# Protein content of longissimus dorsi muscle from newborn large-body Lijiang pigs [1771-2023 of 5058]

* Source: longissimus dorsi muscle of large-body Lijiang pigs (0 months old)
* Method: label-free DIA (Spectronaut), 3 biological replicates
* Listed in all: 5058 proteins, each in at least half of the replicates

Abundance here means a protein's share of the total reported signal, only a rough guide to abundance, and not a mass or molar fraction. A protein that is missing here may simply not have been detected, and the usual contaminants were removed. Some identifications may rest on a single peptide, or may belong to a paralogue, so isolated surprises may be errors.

* TIMM10 – translocase of inner mitochondrial membrane 10  56 ppm
* SCARB2 – scavenger receptor class B member 2  56 ppm
* CLIC5 – chloride intracellular channel 5  56 ppm
* FAH – fumarylacetoacetate hydrolase  55 ppm
* TARDBP – TAR DNA binding protein  55 ppm
* ENSSSCP00000011058.3  55 ppm
* ENSSSCP00000065458.1  55 ppm
* ENSSSCP00000041779.2  55 ppm
* CD81 – CD81 molecule  55 ppm
* ENSSSCP00000080601.1 – GABA type A receptor associated protein like 2  55 ppm
* HSD17B8 – hydroxysteroid 17-beta dehydrogenase 8  55 ppm
* NUDT21 – nudix hydrolase 21  55 ppm
* PRR33 – proline rich 33  55 ppm
* VKORC1 – vitamin K epoxide reductase complex subunit 1  55 ppm
* APOA2 – apolipoprotein A2  55 ppm
* MGST3 – microsomal glutathione S-transferase 3  55 ppm
* KNG1 – kininogen 1  55 ppm
* PPIL3 – peptidylprolyl isomerase like 3  55 ppm
* ARPC1A – actin related protein 2/3 complex subunit 1A  55 ppm
* PARVB – parvin beta  55 ppm
* CA13 – carbonic anhydrase 13  55 ppm
* NPG3 – protegrin 3  55 ppm
* PPCS – phosphopantothenoylcysteine synthetase  55 ppm
* ENSSSCP00000036604.1  55 ppm
* DYNC1LI1 – dynein cytoplasmic 1 light intermediate chain 1  55 ppm
* MMUT – methylmalonyl-CoA mutase  55 ppm
* PLOD1 – procollagen-lysine,2-oxoglutarate 5-dioxygenase 1  55 ppm
* SEC11A – SEC11 homolog A, signal peptidase complex subunit  55 ppm
* PHKG1 – phosphorylase kinase catalytic subunit gamma 1  55 ppm
* DNAJC8 – DnaJ heat shock protein family (Hsp40) member C8  55 ppm
* SRPRA – SRP receptor subunit alpha  54 ppm
* HDHD2 – haloacid dehalogenase like hydrolase domain containing 2  54 ppm
* XPO7 – exportin 7  54 ppm
* USP13 – ubiquitin specific peptidase 13  54 ppm
* PTGIS – prostaglandin I2 synthase  54 ppm
* STRAP – serine/threonine kinase receptor associated protein  54 ppm
* SLC25A42 – solute carrier family 25 member 42  54 ppm
* CSTB – Cystatin-B  54 ppm
* SMTN – smoothelin  54 ppm
* SYNJ2BP – synaptojanin 2 binding protein  54 ppm
* FRZB – frizzled related protein  54 ppm
* PTP4A3 – protein tyrosine phosphatase 4A3  54 ppm
* ND1 – mitochondrially encoded NADH:ubiquinone oxidoreductase core subunit 1  54 ppm
* TOM1 – target of myb1 membrane trafficking protein  54 ppm
* DBNL – drebrin like  54 ppm
* RPL38 – ribosomal protein L38  54 ppm
* EWSR1 – EWS RNA binding protein 1  54 ppm
* CLYBL – citramalyl-CoA lyase  54 ppm
* ENSSSCP00000024308.4  54 ppm
* TOMM20 – translocase of outer mitochondrial membrane 20  54 ppm
* SNRPC – small nuclear ribonucleoprotein polypeptide C  54 ppm
* LEMD2 – LEM domain nuclear envelope protein 2  54 ppm
* BPNT1 – 3'(2'), 5'-bisphosphate nucleotidase 1  54 ppm
* EML2 – EMAP like 2  53 ppm
* ABHD10 – abhydrolase domain containing 10, depalmitoylase  53 ppm
* EHD4 – EH domain containing 4  53 ppm
* NUP133 – nucleoporin 133  53 ppm
* PFKL – phosphofructokinase, liver type  53 ppm
* ASRGL1 – asparaginase and isoaspartyl peptidase 1  53 ppm
* TXN2 – thioredoxin 2  53 ppm
* TMEM11 – transmembrane protein 11  53 ppm
* ENSSSCP00000042319.3 – MOB kinase activator 1B  53 ppm
* OSTF1 – Osteoclast-stimulating factor 1  53 ppm
* CD9 – CD9 molecule  53 ppm
* DHX15 – DEAH-box helicase 15  53 ppm
* SMYD5 – SMYD family member 5  53 ppm
* SPARC – secreted protein acidic and cysteine rich  53 ppm
* GMPS – guanine monophosphate synthase  53 ppm
* ENSSSCP00000021908.3  53 ppm
* NUP62 – nucleoporin 62  53 ppm
* PDCD6 – programmed cell death 6  53 ppm
* AARSD1 – alanyl-tRNA synthetase domain containing 1  53 ppm
* RGN – regucalcin  52 ppm
* ENSSSCP00000053305.3  52 ppm
* ACTL6A – actin like 6A  52 ppm
* MCM7 – minichromosome maintenance complex component 7  52 ppm
* ENSSSCP00000031402.2  52 ppm
* PLXDC2 – plexin domain containing 2  52 ppm
* COPS6 – COP9 signalosome subunit 6  52 ppm
* SEC61A1 – SEC61 translocon subunit alpha 1  52 ppm
* MYH4 – Myosin-4  52 ppm
* LRSAM1 – leucine rich repeat and sterile alpha motif containing 1  52 ppm
* PHGDH – D-3-phosphoglycerate dehydrogenase  52 ppm
* ACTG2 – actin gamma 2, smooth muscle  52 ppm
* ENSSSCP00000073006.1 – mitochondrial pyruvate carrier 1  52 ppm
* TMOD3 – tropomodulin 3  52 ppm
* PTER – phosphotriesterase related  52 ppm
* EIF2S2 – eukaryotic translation initiation factor 2 subunit beta  52 ppm
* C11orf68 – chromosome 2 C11orf68 homolog  52 ppm
* HNRNPH2 – heterogeneous nuclear ribonucleoprotein H2  52 ppm
* APRT – adenine phosphoribosyltransferase  52 ppm
* CORO6 – coronin 6  52 ppm
* EXOSC4 – exosome component 4  51 ppm
* ACSS2 – acyl-CoA synthetase short chain family member 2  51 ppm
* CD59 – CD59 glycoprotein  51 ppm
* ANP32E – acidic nuclear phosphoprotein 32 family member E  51 ppm
* APOD – apolipoprotein D  51 ppm
* C11orf58 – chromosome 2 C11orf58 homolog  51 ppm
* KANK2 – KN motif and ankyrin repeat domains 2  51 ppm
* RAB5B – RAB5B, member RAS oncogene family  51 ppm
* ADA – adenosine deaminase  51 ppm
* USP24 – ubiquitin specific peptidase 24  51 ppm
* ENSSSCP00000061829.1 – DEK proto-onco  51 ppm
* PDCD4 – programmed cell death 4  51 ppm
* POFUT1 – protein O-fucosyltransferase 1  51 ppm
* FCRL6 – Fc receptor like 6  51 ppm
* LSM6 – LSM6 homolog, U6 small nuclear RNA and mRNA degradation associated  51 ppm
* ENSSSCP00000058322.1 – RB binding protein 4, chromatin remodeling factor  51 ppm
* NIF3L1 – NGG1 interacting factor 3 like 1  51 ppm
* USP47 – ubiquitin specific peptidase 47  50 ppm
* CTNND1 – catenin delta 1  50 ppm
* RAB8B – RAB8B, member RAS onco family  50 ppm
* EGLN1 – egl-9 family hypoxia inducible factor 1  50 ppm
* TPD52 – tumor protein D52  50 ppm
* MRPL45 – mitochondrial ribosomal protein L45  50 ppm
* BZW1 – basic leucine zipper and W2 domains 1  50 ppm
* IDE – insulin degrading enzyme  50 ppm
* TSN – translin  50 ppm
* ISOC2 – isochorismatase domain containing 2  50 ppm
* TMED4 – transmembrane p24 trafficking protein 4  50 ppm
* PTGFRN – prostaglandin F2 receptor inhibitor  50 ppm
* RAB1B – RAB1B, member RAS oncogene family  50 ppm
* TMCO1 – transmembrane and coiled-coil domains 1  50 ppm
* WDR77 – WD repeat domain 77  49 ppm
* TOR1AIP1 – torsin 1A interacting protein 1  49 ppm
* RPL36 – ribosomal protein L36  49 ppm
* PPP4C – protein phosphatase 4 catalytic subunit  49 ppm
* GPX7 – glutathione peroxidase 7  49 ppm
* SEPTIN10 – septin 10  49 ppm
* ENSSSCP00000026990.3  49 ppm
* THBS3 – thrombospondin 3  49 ppm
* PAICS – phosphoribosylaminoimidazole carboxylase and phosphoribosylaminoimidazolesuccinocarboxamide synthase  49 ppm
* DMAC2L – distal membrane arm assembly component 2 like  49 ppm
* ATP6V1A – ATPase H+ transporting V1 subunit A  49 ppm
* SNX6 – sorting nexin 6  49 ppm
* ACSL3 – acyl-CoA synthetase long chain family member 3  49 ppm
* PLPP3 – phospholipid phosphatase 3  49 ppm
* STXBP3 – syntaxin binding protein 3  49 ppm
* IARS1 – isoleucyl-tRNA synthetase 1  49 ppm
* SNCG – synuclein gamma  49 ppm
* TMED7 – transmembrane p24 trafficking protein 7  49 ppm
* VKORC1L1 – vitamin K epoxide reductase complex subunit 1 like 1  49 ppm
* ERO1A – endoplasmic reticulum oxidoreductase 1 alpha  49 ppm
* MAP1LC3B;pep  49 ppm
* MAP4K4 – mitogen-activated protein kinase kinase kinase kinase 4  49 ppm
* SF3B2 – splicing factor 3b subunit 2  49 ppm
* FSD2 – fibronectin type III and SPRY domain containing 2  49 ppm
* H2AC21 – H2A clustered histone 21  48 ppm
* ROCK2 – Rho-associated protein kinase 2  48 ppm
* FLNB – filamin B  48 ppm
* MAPK9 – mitogen-activated protein kinase 9  48 ppm
* ENSSSCP00000073828.2  48 ppm
* ENSSSCP00000019593.2  48 ppm
* SURF1 – SURF1 cytochrome c oxidase assembly factor  48 ppm
* DDO – D-aspartate oxidase  48 ppm
* RHOB – ras homolog family member B  48 ppm
* MICU1 – mitochondrial calcium uptake 1  48 ppm
* EDF1 – endothelial differentiation related factor 1  48 ppm
* ENSSSCP00000000313.5 – protein phosphatase 1 regulatory inhibitor subunit 1A  48 ppm
* UPF1 – UPF1 RNA helicase and ATPase  48 ppm
* SRSF10 – serine and arginine rich splicing factor 10  48 ppm
* NIBAN1 – niban apoptosis regulator 1  48 ppm
* PDK3 – pyruvate dehydrogenase kinase 3  48 ppm
* ESYT2 – extended synaptotagmin 2  48 ppm
* MTHFD1 – methylenetetrahydrofolate dehydrogenase, cyclohydrolase and formyltetrahydrofolate synthetase 1  48 ppm
* ENSSSCP00000025087.2  48 ppm
* RBM39 – RNA binding motif protein 39  48 ppm
* MFAP5 – microfibril associated protein 5  48 ppm
* DNAJC11 – DnaJ heat shock protein family (Hsp40) member C11  48 ppm
* PPP1R14B – protein phosphatase 1 regulatory inhibitor subunit 14B  48 ppm
* UMPS – uridine monophosphate synthetase  47 ppm
* SSPN – sarcospan  47 ppm
* RAD21 – RAD21 cohesin complex component  47 ppm
* ENSSSCP00000071507.2  47 ppm
* SEC23IP – SEC23 interacting protein  47 ppm
* KYAT1 – kynurenine aminotransferase 1  47 ppm
* ENSSSCP00000070469.2  47 ppm
* NRM – Nurim  47 ppm
* ENSSSCP00000026803.4 – NADH:ubiquinone oxidoreductase subunit V3  47 ppm
* SELENOI – selenoprotein I  47 ppm
* ADK – adenosine kinase  47 ppm
* NT5C3A – 5'-nucleotidase, cytosolic IIIA  47 ppm
* COL2A1 – collagen type II alpha 1 chain  47 ppm
* ADCY3 – adenylate cyclase 3  47 ppm
* RAE1 – mRNA export factor  47 ppm
* RBM4B – RNA-binding protein 4B  47 ppm
* EMILIN1 – elastin microfibril interfacer 1  47 ppm
* HDAC2 – histone deacetylase 2  47 ppm
* RBM12 – RNA binding motif protein 12  47 ppm
* SNRPD1 – small nuclear ribonucleoprotein D1 polypeptide  47 ppm
* STRN3 – striatin 3  47 ppm
* ACAD9 – acyl-CoA dehydrogenase family member 9  47 ppm
* UAP1 – UDP-N-acetylglucosamine pyrophosphorylase 1  47 ppm
* DPP3 – dipeptidyl peptidase 3  47 ppm
* ENSSSCP00000058688.3  46 ppm
* CELF1 – CUGBP Elav-like family member 1  46 ppm
* ENSSSCP00000076484.1 – matrix remodeling associated 7  46 ppm
* CD109 – CD109 molecule  46 ppm
* ENSSSCP00000041972.3  46 ppm
* MAP1B – microtubule associated protein 1B  46 ppm
* EPB41 – erythrocyte membrane protein band 4.1  46 ppm
* PODN – podocan  46 ppm
* NEK7 – NIMA related kinase 7  46 ppm
* UFD1 – ubiquitin recognition factor in ER associated degradation 1  46 ppm
* CHMP5 – charged multivesicular body protein 5  46 ppm
* DKC1 – dyskerin pseudouridine synthase 1  46 ppm
* TRMT5 – tRNA methyltransferase 5  46 ppm
* C9orf64 – chromosome 10 C9orf64 homolog  46 ppm
* CHORDC1 – cysteine and histidine rich domain containing 1  46 ppm
* IPO9 – importin 9  46 ppm
* VWA1 – von Willebrand factor A domain containing 1  46 ppm
* LSM2 – LSM2 homolog, U6 small nuclear RNA and mRNA degradation associated  46 ppm
* FN3KRP – fructosamine 3 kinase related protein  46 ppm
* PRUNE1 – prune exopolyphosphatase 1  46 ppm
* NFU1 – NFU1 iron-sulfur cluster scaffold  46 ppm
* TPPP – tubulin polymerization promoting protein  46 ppm
* CARNS1 – carnosine synthase 1  46 ppm
* STAM – signal transducing adaptor molecule  46 ppm
* MAP3K7CL – MAP3K7 C-terminal like  46 ppm
* PTGES2 – prostaglandin E synthase 2  46 ppm
* ENSSSCP00000013553.4 – vacuolar ATPase assembly factor VMA21  46 ppm
* THSD1 – thrombospondin type 1 domain containing 1  46 ppm
* EML1 – EMAP like 1  45 ppm
* UBE2D4 – ubiquitin conjugating enzyme E2 D4 (putative)  45 ppm
* RALY – RALY heteroous nuclear ribonucleoprotein  45 ppm
* NUDCD2 – NudC domain containing 2  45 ppm
* TIAL1 – TIA1 cytotoxic granule associated RNA binding protein like 1  45 ppm
* SMARCE1 – SWI/SNF related, matrix associated, actin dependent regulator of chromatin, subfamily e, member 1  45 ppm
* UFC1 – ubiquitin-fold modifier conjugating enzyme 1  45 ppm
* SNRPA1 – small nuclear ribonucleoprotein polypeptide A'  45 ppm
* MFN2 – mitofusin 2  45 ppm
* XRCC5 – X-ray repair cross complementing 5  45 ppm
* TXNIP – Thioredoxin-interacting protein  45 ppm
* SON – SON DNA and RNA binding protein  45 ppm
* GON7 – EKC/KEOPS complex subunit GON7  45 ppm
* PEF1 – penta-EF-hand domain containing 1  45 ppm
* PCBD1 – pterin-4 alpha-carbinolamine dehydratase 1  45 ppm
* ABHD14B – abhydrolase domain containing 14B  45 ppm
* SERPINB1 – serpin family B member 1  45 ppm
* FKBP11 – FKBP prolyl isomerase 11  45 ppm
* RABGAP1 – RAB GTPase activating protein 1  45 ppm
* CNP – 2',3'-cyclic nucleotide 3' phosphodiesterase  45 ppm
* EPS15L1 – epidermal growth factor receptor pathway substrate 15 like 1  45 ppm
* COPZ2 – COPI coat complex subunit zeta 2  45 ppm
* EPN1 – epsin 1  45 ppm
* BPGM – bisphosphoglycerate mutase  44 ppm
* CNN2 – calponin 2  44 ppm
* BDH1 – 3-hydroxybutyrate dehydrogenase 1  44 ppm
* PANK4 – pantothenate kinase 4 (inactive)  44 ppm
* ATXN10 – ataxin 10  44 ppm
* CREB1 – cAMP responsive element binding protein 1  44 ppm
* MANF – mesencephalic astrocyte derived neurotrophic factor  44 ppm
* CPSF6 – cleavage and polyadenylation specific factor 6  44 ppm